## Uncharacterized protein (TCDM_11776), Trypanosoma cruzi [V5B400]

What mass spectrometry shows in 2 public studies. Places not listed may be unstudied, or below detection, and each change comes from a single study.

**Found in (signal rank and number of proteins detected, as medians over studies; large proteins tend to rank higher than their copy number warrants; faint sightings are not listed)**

  cultured cells  #1700 of 3400 (2 studies, 1700 to 1800)

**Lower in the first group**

  Trypanosoma cruzi Sylvio X10 metacyclic trypomastigotes purified from culture vs Trypanosoma cruzi Sylvio X10 epimastigotes from axenic culture | metacyclic trypomastigotes vs epimastigotes | 2.7x (n=4)
  Trypanosoma cruzi Sylvio X10 amastigotes purified from infected H9-C2 cardiomyocyte cultures vs Trypanosoma cruzi Sylvio X10 epimastigotes from axenic culture | amastigotes vs epimastigotes | 2.6x (n=4)